## M0VS36 Eukaryotic translation initiation factor 3 subunit L, Hordeum vulgare

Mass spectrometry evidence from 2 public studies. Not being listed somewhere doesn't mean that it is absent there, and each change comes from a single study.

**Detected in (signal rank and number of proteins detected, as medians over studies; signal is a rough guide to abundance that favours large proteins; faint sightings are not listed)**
- shoot	#410 of 1800 (1 study)
- root	#460 of 1900 (1 study)
- root tip	#1400 of 3900 (1 study)

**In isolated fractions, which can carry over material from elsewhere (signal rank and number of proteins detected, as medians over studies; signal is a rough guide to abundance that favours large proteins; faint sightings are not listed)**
- root tip, chromosomes	#530 of 3400 (1 study)
- root tip, chromosome-depleted fraction	#640 of 4200 (1 study)